## Subtilisin-like protease SBT4.14 (SBT4.14) in Arabidopsis thaliana

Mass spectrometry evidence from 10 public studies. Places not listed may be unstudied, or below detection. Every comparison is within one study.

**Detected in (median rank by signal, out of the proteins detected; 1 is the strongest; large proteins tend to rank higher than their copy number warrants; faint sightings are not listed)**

* root  rank 2300 of 6600 (5 studies, 2000 to 3300)
* whole plant  rank 6100 of 10000 (1 study)

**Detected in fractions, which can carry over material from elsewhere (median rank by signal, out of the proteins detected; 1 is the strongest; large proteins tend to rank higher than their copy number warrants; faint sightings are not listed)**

* rosette, apoplast  rank 160 of 820 (1 study)
* leaf, cell wall  rank 330 of 2300 (1 study)

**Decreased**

* ciaf1-1 mutant vs wild type Col-0, in leaves of mature rosette of Arabidopsis thaliana: 1.5× (n=2)
* lon1-1 mutant vs wild type Col-0, in 8-day-old dark-grown seedlings of Arabidopsis thaliana: 1.9× (n=3)
* ctu2 mutant vs wild type, in shoots of 15-day-old Arabidopsis thaliana seedlings: 1.5× (n=6)